**TPM2 (Tropomyosin 2) in Equus caballus**

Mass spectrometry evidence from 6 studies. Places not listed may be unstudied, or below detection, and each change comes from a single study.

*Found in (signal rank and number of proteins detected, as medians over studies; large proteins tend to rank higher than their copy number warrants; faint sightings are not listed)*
superficial digital flexor tendon — rank 100 of 4600 (1 study)
deep digital flexor tendon — rank 100 of 3900 (1 study)
common digital extensor tendon — rank 110 of 3800 (1 study)
left atrium — rank 200 of 2800 (2 studies, 110 to 300)
left ventricle — rank 250 of 2700 (1 study)
myofibroblasts — rank 300 of 3200 (1 study)
right atrium — rank 380 of 3000 (1 study)
dental pulp — rank 230 of 880 (1 study)
endometrium — rank 670 of 2000 (1 study)

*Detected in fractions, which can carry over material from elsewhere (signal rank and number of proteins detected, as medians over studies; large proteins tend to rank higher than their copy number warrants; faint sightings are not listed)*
myofibroblasts, culture medium — rank 160 of 610 (1 study)